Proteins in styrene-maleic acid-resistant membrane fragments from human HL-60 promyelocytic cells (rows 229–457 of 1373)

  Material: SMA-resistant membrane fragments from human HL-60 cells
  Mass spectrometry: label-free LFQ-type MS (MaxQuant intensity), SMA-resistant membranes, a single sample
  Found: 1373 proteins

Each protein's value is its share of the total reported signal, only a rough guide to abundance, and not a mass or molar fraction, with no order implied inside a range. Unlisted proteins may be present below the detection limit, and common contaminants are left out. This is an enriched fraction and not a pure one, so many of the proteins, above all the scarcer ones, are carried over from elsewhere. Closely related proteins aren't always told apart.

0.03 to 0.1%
  ACLY – ATP-citrate synthase
  ACTR2 – Actin-related protein 2
  AFG3L2 – Mitochondrial inner membrane m-AAA protease component AFG3L2
  AIMP1 – Aminoacyl tRNA synthase complex-interacting multifunctional protein 1
  AP2A1 – AP-2 complex subunit alpha-1
  APEX1 – DNA repair nuclease/redox regulator APEX1
  ARHGDIA – Rho GDP-dissociation inhibitor 1
  ARPC1B – Actin-related protein 2/3 complex subunit 1B
  ATAD3B – ATPase family AAA domain-containing protein 3B
  ATP2A2 – Sarcoplasmic/endoplasmic reticulum calcium ATPase 2
  ATP6V0A1 – V-type proton ATPase 116 kDa subunit a 1
  BCAP31 – B-cell receptor-associated protein 31
  BCLAF1 – Bcl-2-associated transcription factor 1
  CACYBP – Calcyclin-binding protein
  CAPRIN1 – Caprin-1
  CAPZA1 – F-actin-capping protein subunit alpha-1
  CCT5 – T-complex protein 1 subunit epsilon
  CDC42 – Cell division control protein 42 homolog
  CLIC1 – Chloride intracellular channel protein 1
  CLINT1 – Clathrin interactor 1
  CNBP – CCHC-type zinc finger nucleic acid binding protein
  COL6A3 – Collagen alpha-3(VI) chain
  CPSF6 – Cleavage and polyadenylation specificity factor subunit 6
  CTSD – Cathepsin D
  CYBB – NADPH oxidase 2
  DARS1 – Aspartate--tRNA ligase, cytoplasmic
  DDOST – Dolichyl-diphosphooligosaccharide--protein glycosyltransferase 48 kDa subunit
  DDX39B – Spliceosome RNA helicase DDX39B
  DDX3X – ATP-dependent RNA helicase DDX3X
  DHX15 – ATP-dependent RNA helicase DHX15
  DHX9 – ATP-dependent RNA helicase A
  DKFZp686C11235 – Uncharacterized protein DKFZp686C11235
  DNAJC11 – DnaJ homolog subfamily C member 11
  DUT – Deoxyuridine 5'-triphosphate nucleotidohydrolase, mitochondrial
  EBP – 3-beta-hydroxysteroid-Delta(8),Delta(7)-isomerase
  EEF1D – Elongation factor 1-delta
  EIF3B – Eukaryotic translation initiation factor 3 subunit B
  EIF3D – Eukaryotic translation initiation factor 3 subunit D
  EIF5A/EIF5AL1 – Eukaryotic translation initiation factor 5A-1
  ERLIN1 – Erlin-1
  EZR – Ezrin
  FABP5 – Fatty acid-binding protein 5
  FERMT3 – Fermitin family homolog 3
  GHITM – Growth hormone-inducible transmembrane protein
  GK/GK3 – Glycerol kinase
  GNB2 – Guanine nucleotide-binding protein G(I)/G(S)/G(T) subunit beta-2
  GPX1 – Glutathione peroxidase 1
  GSDMA – Gasdermin-A
  GSTP1 – Glutathione S-transferase P
  H2AX/H2AC1 – Histone H2AX
  H2BC21/H2BC3/H2BC17/… – Histone H2B type 2-E
  HADHA – Trifunctional enzyme subunit alpha, mitochondrial
  HDAC1 – Histone deacetylase 1
  HDGF – Hepatoma-derived growth factor
  HLA-A – HLA class I histocompatibility antigen, A alpha chain
  HNRNPL – Heterogeneous nuclear ribonucleoprotein L
  HNRNPR – Heterogeneous nuclear ribonucleoprotein R
  HSD17B4 – Peroxisomal multifunctional enzyme type 2
  HSP90AB2P – Putative heat shock protein HSP 90-beta 2
  HSPB1 – Heat shock protein beta-1
  HYOU1 – Hypoxia up-regulated protein 1
  I1SRC5 – UBE2L3/KRAS fusion protein
  ILF2 – Interleukin enhancer-binding factor 2
  ILF3 – Interleukin enhancer-binding factor 3
  KHSRP – Far upstream element-binding protein 2
  LAMP2 – Lysosome-associated membrane glycoprotein 2
  LAT2 – Linker for activation of T-cells family member 2
  LBR
  LRRC59 – Leucine-rich repeat-containing protein 59
  LUC7L2 – Putative RNA-binding protein Luc7-like 2
  LYZ – Lysozyme C
  MCM5 – DNA replication licensing factor MCM5
  MSN – Moesin
  MYL12A/MYL12B/MYL9 – Myosin regulatory light chain 12A
  NDUFB4 – NADH dehydrogenase [ubiquinone] 1 beta subcomplex subunit 4
  NPC1 – NPC intracellular cholesterol transporter 1
  PARK7 – Parkinson disease protein 7
  PDIA4 – Protein disulfide-isomerase A4
  PGAM1 – Phosphoglycerate mutase 1
  PGD – 6-phosphogluconate dehydrogenase, decarboxylating
  PLEC – Plectin
  PLSCR1 – Phospholipid scramblase 1
  PPIB – Peptidyl-prolyl cis-trans isomerase B
  PRDX2 – Peroxiredoxin-2
  PRDX4 – Peroxiredoxin-4
  PRPF19 – Pre-mRNA-processing factor 19
  PRTN3 – Myeloblastin
  PSMA4 – Proteasome subunit alpha type-4
  PSMA6 – Proteasome subunit alpha type-6
  PSMB1 – Proteasome subunit beta type-1
  PSMD7 – 26S proteasome non-ATPase regulatory subunit 7
  PTGES3 – Prostaglandin E synthase 3
  PTPRC – Receptor-type tyrosine-protein phosphatase C
  Q96DP0 – cDNA FLJ31479 fis, clone NT2NE2001634, moderately similar to NADH-UBIQUINONE OXIDOREDUCTASE 9 KD SUBUNIT
  RAB27A – Ras-related protein Rab-27A
  RAP2C – Ras-related protein Rap-2c
  RBM3 – RNA-binding protein 3
  RBMX – RNA-binding motif protein, X chromosome
  RHOA – Transforming protein RhoA
  RPL10A – Large ribosomal subunit protein uL1
  RPL11 – Large ribosomal subunit protein uL5
  RPL12 – Large ribosomal subunit protein uL11
  RPL13 – Large ribosomal subunit protein eL13
  RPL15 – Large ribosomal subunit protein eL15
  RPL17 – Large ribosomal subunit protein uL22
  RPL18 – Large ribosomal subunit protein eL18
  RPL22 – Large ribosomal subunit protein eL22
  RPL23A – Large ribosomal subunit protein uL23
  RPL3 – Large ribosomal subunit protein uL3
  RPL5 – Large ribosomal subunit protein uL18
  RPL7 – Large ribosomal subunit protein uL30
  RPL8 – Large ribosomal subunit protein uL2
  RPL9 – Large ribosomal subunit protein uL6
  RPLP0 – Large ribosomal subunit protein uL10
  RPLP2 – Large ribosomal subunit protein P2
  RPS10 – Small ribosomal subunit protein eS10
  RPS12 – Small ribosomal subunit protein eS12
  RPS13 – Small ribosomal subunit protein uS15
  RPS16 – Small ribosomal subunit protein uS9
  RPS18 – Small ribosomal subunit protein uS13
  RPS28 – Small ribosomal subunit protein eS28
  RPS6 – Small ribosomal subunit protein eS6
  RPS7 – Small ribosomal subunit protein eS7
  RUVBL1 – RuvB-like 1
  SERBP1 – SERPINE1 mRNA-binding protein 1
  SF3A1 – Splicing factor 3A subunit 1
  SF3B2 – Splicing factor 3B subunit 2
  SLC25A20 – Mitochondrial carnitine/acylcarnitine carrier protein
  SLC25A3 – Solute carrier family 25 member 3
  SMC1A – Structural maintenance of chromosomes protein 1A
  SNRNP200 – U5 small nuclear ribonucleoprotein 200 kDa helicase
  SNRPD3 – Small nuclear ribonucleoprotein Sm D3
  SRRM2 – Serine/arginine repetitive matrix protein 2
  SRSF5 – Serine/arginine-rich splicing factor 5
  SRSF6 – Serine/arginine-rich splicing factor 6
  STX7 – Syntaxin-7
  TCP1 – T-complex protein 1 subunit alpha
  TMEM256 – Transmembrane protein 256
  TMPO – Lamina-associated polypeptide 2, isoform alpha
  TMX1 – Thioredoxin-related transmembrane protein 1
  TPI1 – Triosephosphate isomerase
  TPR – Nucleoprotein TPR
  TUBB8 – Tubulin beta-8 chain
  TUFM – Elongation factor Tu, mitochondrial
  U2AF2 – Splicing factor U2AF 65 kDa subunit
  UBAP2L – Ubiquitin-associated protein 2-like
  UQCRC1 – Cytochrome b-c1 complex subunit 1, mitochondrial
  UQCRC2 – Cytochrome b-c1 complex subunit 2, mitochondrial
  VAMP7 – Vesicle-associated membrane protein 7
  VIM – Vimentin
  WASHC2C – WASH complex subunit 2C
  XRCC5 – X-ray repair cross-complementing protein 5
  YWHAZ – 14-3-3 protein zeta/delta
  ZYX – Zyxin

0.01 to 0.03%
  A0A1W2PNV4 – Actin-related protein 2/3 complex subunit 1A
  AGPAT5 – 1-acyl-sn-glycerol-3-phosphate acyltransferase epsilon
  AGTRAP – Type-1 angiotensin II receptor-associated protein
  AIFM1 – Apoptosis-inducing factor 1, mitochondrial
  ALYREF – THO complex subunit 4
  ANXA1 – Annexin A1
  AP2M1 – AP-2 complex subunit mu
  ATP1B3 – Sodium/potassium-transporting ATPase subunit beta-3
  B4DQ50 – protein-glutamine gamma-glutamyltransferase
  CAPZB – F-actin-capping protein subunit beta
  CCT2 – T-complex protein 1 subunit beta
  CCT6A – T-complex protein 1 subunit zeta
  COL1A1
  COPA – Coatomer subunit alpha
  CYB5B – Cytochrome b5 type B
  EIF2S3/EIF2S3B – Eukaryotic translation initiation factor 2 subunit 3
  EIF4H – Eukaryotic translation initiation factor 4H
  EPB41L3 – Erythrocyte membrane protein band 4.1 like 3
  ERP29 – Endoplasmic reticulum resident protein 29
  FKBP4 – Peptidyl-prolyl cis-trans isomerase FKBP4
  GART – Trifunctional purine biosynthetic protein adenosine-3
  HADHB – Trifunctional enzyme subunit beta, mitochondrial
  HCLS1 – Hematopoietic lineage cell-specific protein
  HMGN3 – High mobility group nucleosome-binding domain-containing protein 3
  IRF2BP2 – Interferon regulatory factor 2-binding protein 2
  LARS1 – Leucine--tRNA ligase, cytoplasmic
  LGALS7 – Galectin-7
  LMNB2 – Lamin-B2
  M6PR – Cation-dependent mannose-6-phosphate receptor
  MACROH2A1 – Core histone macro-H2A.1
  MNDA – Myeloid cell nuclear differentiation antigen
  NDUFA8 – NADH dehydrogenase [ubiquinone] 1 alpha subcomplex subunit 8
  NDUFB3 – NADH dehydrogenase [ubiquinone] 1 beta subcomplex subunit 3
  NDUFC2/NDUFC2-KCTD14 – NADH dehydrogenase [ubiquinone] 1 subunit C2
  NDUFS2 – NADH dehydrogenase [ubiquinone] iron-sulfur protein 2, mitochondrial
  NDUFS5 – NADH dehydrogenase [ubiquinone] iron-sulfur protein 5
  PCBP2 – Poly(rC)-binding protein 2
  PHGDH – D-3-phosphoglycerate dehydrogenase
  PKP1 – Plakophilin-1
  PLGRKT – Plasminogen receptor (KT)
  PRDX6 – Peroxiredoxin-6
  PSMA1 – Proteasome subunit alpha type-1
  PSMA2 – Proteasome subunit alpha type-2
  RAB1B/RAB1C – Ras-related protein Rab-1B
  RAB6A – Ras-related protein Rab-6A
  RBM14 – RNA-binding protein 14
  RBM39 – RNA-binding protein 39
  RCC1 – Regulator of chromosome condensation
  RNPS1 – RNA-binding protein with serine-rich domain 1
  RPL10 – Large ribosomal subunit protein uL16
  RPL14 – Large ribosomal subunit protein eL14
  RPL19 – Large ribosomal subunit protein eL19
  RPL26 – Large ribosomal subunit protein uL24
  RPL27 – Large ribosomal subunit protein eL27
  RPL29 – Large ribosomal subunit protein eL29
  RPL30 – Large ribosomal subunit protein eL30
  RPL31 – Large ribosomal subunit protein eL31
  RPS14 – Small ribosomal subunit protein uS11
  RPS21 – Small ribosomal subunit protein eS21
  RPS23 – Small ribosomal subunit protein uS12
  RPS25 – Small ribosomal subunit protein eS25
  RTN4 – Reticulon-4
  RUVBL2 – RuvB-like 2
  SAFB – Scaffold attachment factor B1
  SEPTIN2 – Septin-2
  SEPTIN7 – Septin-7
  SET – Protein SET
  SF3B3 – Splicing factor 3B subunit 3
  SNRPD2 – Small nuclear ribonucleoprotein Sm D2
  SRSF10 – Serine/arginine-rich splicing factor 10
  SSB – Lupus La protein
  STIP1 – Stress-induced-phosphoprotein 1
  TARS1 – Threonine--tRNA ligase 1, cytoplasmic
  VARS1 – Valine--tRNA ligase
  YBX3 – Y-box-binding protein 3